# IQD14 (Protein IQ-DOMAIN 14), Arabidopsis thaliana [Q8LPG9]

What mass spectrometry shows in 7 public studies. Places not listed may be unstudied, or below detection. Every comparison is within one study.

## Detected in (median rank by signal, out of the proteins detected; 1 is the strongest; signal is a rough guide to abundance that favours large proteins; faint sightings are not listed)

whole plant	#4100 of 10000 (1 study)
seedling	#3400 of 5400 (3 studies, 3000 to 4700)

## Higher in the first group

nitrogen starvation vs control with nitrogen — Arabidopsis thaliana Col-0 plants — 6.4x (n=4)
nitrogen starvation vs control with nitrogen, in atg5 knockout — Arabidopsis thaliana plants — 3.2x (n=4)

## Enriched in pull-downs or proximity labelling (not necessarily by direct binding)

SPL-GFP anti-GFP pull-down vs input — anti-GFP pull-downs from nuclear extracts of induced inflorescences of Arabidopsis thaliana pSPL:SPL-GFP pAP1:AP1-GR ap1 cal plants at 9 days after induction vs nuclear extracts of induced inflorescences of Arabidopsis thaliana pSPL:SPL-GFP pAP1:AP1-GR ap1 cal plants at 9 days after induction — 3.8x (n=4)

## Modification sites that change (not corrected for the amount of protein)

S142 phosphorylation (Q8LPG9): phosphate vs phosphite — Arabidopsis thaliana suspension cell cultures — 3.5x higher (n=3)
S206 phosphorylation (Q8LPG9): phosphate vs phosphate-starved — Arabidopsis thaliana suspension cell cultures — 4.7x higher (n=4)
S206 phosphorylation (Q8LPG9): phosphate vs phosphite — Arabidopsis thaliana suspension cell cultures — 5.1x higher (n=3)
S211 phosphorylation (Q8LPG9): phosphate vs phosphate-starved — Arabidopsis thaliana suspension cell cultures — 12x higher (n=4)
S211 phosphorylation (Q8LPG9): phosphate vs phosphite — Arabidopsis thaliana suspension cell cultures — 5.4x higher (n=3)
S216 phosphorylation (Q8LPG9): phosphate vs phosphate-starved — Arabidopsis thaliana suspension cell cultures — 3.9x higher (n=4)
S216 phosphorylation (Q8LPG9): phosphate vs phosphite — Arabidopsis thaliana suspension cell cultures — 4.5x higher (n=3)
S498 and/or S501 phosphorylation (Q8LPG9): phosphate vs phosphite — Arabidopsis thaliana suspension cell cultures — 3.9x higher (n=3)